## HTH-type transcriptional regulator KdgR (kdgR) in Bacillus subtilis [P50844]

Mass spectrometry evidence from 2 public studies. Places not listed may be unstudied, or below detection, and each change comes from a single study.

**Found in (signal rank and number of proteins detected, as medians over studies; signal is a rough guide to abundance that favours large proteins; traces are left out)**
• cultured cells	rank 1500 of 2200 (1 study)

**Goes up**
• Bacillus subtilis PY79 cells with clean deletion of rsbRA-rsbS and all other stressosome components | 3% ethanol (60 min) vs untreated, in stressosome deletion strain | 3.2x (n=3)

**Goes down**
• Bacillus subtilis PY79 cells with clean deletion of rsbRA-rsbS and all other stressosome components vs Bacillus subtilis PY79 wild-type cells | stressosome component deletion vs wild type, untreated | 1.7x (n=3)
• Bacillus subtilis PY79 cells with stop codons in rsbRA and rsbS and deletion of other stressosome components vs Bacillus subtilis PY79 wild-type cells | rsbRA and rsbS stop codons with other stressosome component deletions vs wild type, untreated | 1.5x (n=3)